Rattus norvegicus Isoc2 – Isochorismatase domain-containing protein 2

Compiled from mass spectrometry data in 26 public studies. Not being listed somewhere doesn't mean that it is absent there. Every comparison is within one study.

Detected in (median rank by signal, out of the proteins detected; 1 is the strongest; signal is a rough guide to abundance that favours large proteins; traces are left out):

• heart ventricle	no. 810 of 2100 (1 study)
• primary hepatocytes	no. 850 of 2200 (1 study)
• kidney	no. 1700 of 6200 (4 studies, 1300 to 4400)
• heart	no. 1500 of 4400 (7 studies, 930 to 4600)
• heart left ventricle	no. 1500 of 3300 (2 studies, 1200 to 1700)
• liver	no. 1500 of 3400 (7 studies, 1000 to 2000)
• Sertoli cells	no. 1800 of 4400 (1 study)
• cochlea	no. 1300 of 2000 (1 study)
• testis	no. 1900 of 3100 (3 studies, 1800 to 3700)
• RCS cells	no. 2300 of 3400 (1 study)
• atrial cardiomyocytes	no. 2700 of 4400 (1 study)
• hippocampus	no. 3400 of 5600 (1 study)
• bone marrow mesenchymal stromal cells	no. 4800 of 7300 (1 study)

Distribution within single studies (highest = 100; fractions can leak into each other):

• kidney 100, testis 34, lung 22

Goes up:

• Torin1 vs untreated, wild type — rat RCS chondrosarcoma cells — 1.5x (n=4)

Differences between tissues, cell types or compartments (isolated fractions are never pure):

• lung vs kidney — Rattus norvegicus — 4.7x lower (n=4)
• testis vs liver, both fresh frozen — Rattus norvegicus — 1.9x lower (n=4)
• testis vs kidney — Rattus norvegicus — 2.7x lower (n=4)